# Glycoside hydrolase family 16 protein (PLEOSDRAFT_1064585) in Pleurotus ostreatus [A0A067P1W9]

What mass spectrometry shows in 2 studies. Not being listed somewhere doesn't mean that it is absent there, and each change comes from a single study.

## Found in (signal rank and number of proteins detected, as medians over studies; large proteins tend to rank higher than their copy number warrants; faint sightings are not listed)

- cultured cells  rank 1000 of 3500 (2 studies, 720 to 1300)

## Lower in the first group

- xylose only vs glucose only as carbon source [Pleurotus ostreatus mycelium grown in submerged culture]: 2.2× (n=2)
- 30% glucose/70% xylose vs glucose only as carbon source [Pleurotus ostreatus mycelium grown in submerged culture]: 2× (n=2)